# RAB6A – RAB6A, member RAS onco family, Felis catus

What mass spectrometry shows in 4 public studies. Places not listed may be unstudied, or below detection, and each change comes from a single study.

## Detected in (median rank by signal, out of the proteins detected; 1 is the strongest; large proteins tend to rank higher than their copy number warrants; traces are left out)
- brain [#380 of 1300 (1 study)]
- blood serum [#480 of 1600 (1 study)]
- oocytes [#1100 of 3200 (1 study)]
- renal cortex [#1300 of 2600 (1 study)]